# DPYSL2, Dihydropyrimidinase-related protein 2, Felis catus

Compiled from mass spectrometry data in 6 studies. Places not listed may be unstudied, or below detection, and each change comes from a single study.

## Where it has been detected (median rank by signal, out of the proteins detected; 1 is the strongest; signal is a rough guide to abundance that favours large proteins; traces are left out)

- brain: #4 of 1300 (1 study)
- renal medulla: #130 of 2400 (1 study)
- renal cortex: #170 of 2600 (1 study)
- connective tissue: #210 of 1800 (1 study)
- heart: #270 of 530 (1 study)
- oocytes: #710 of 3200 (1 study)
- blood serum: #1000 of 1600 (1 study)
- skeletal muscle: #1400 of 2100 (1 study)